exuR (Probable HTH-type transcriptional repressor ExuR) in Bacillus subtilis [Q9JMQ1]

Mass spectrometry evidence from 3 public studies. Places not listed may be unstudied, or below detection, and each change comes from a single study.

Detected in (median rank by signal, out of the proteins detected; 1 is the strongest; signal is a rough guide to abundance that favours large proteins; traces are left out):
cultured cells  no. 1000 of 1700 (2 studies, 900 to 1100)
pellicle biofilm  no. 1400 of 2500 (1 study)

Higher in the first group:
Bacillus subtilis PY79 cells with clean deletion of rsbRA-rsbS and all other stressosome components; 3% ethanol (60 min) vs untreated, in stressosome deletion strain: 1.7-fold (n=3)

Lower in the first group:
Bacillus subtilis PY79 cells with clean deletion of rsbRA-rsbS and all other stressosome components vs Bacillus subtilis PY79 wild-type cells; stressosome component deletion vs wild type, untreated: 2.2-fold (n=3)
Bacillus subtilis PY79 cells with stop codons in rsbRA and rsbS and deletion of other stressosome components vs Bacillus subtilis PY79 wild-type cells; rsbRA and rsbS stop codons with other stressosome component deletions vs wild type, untreated: 3.7-fold (n=3)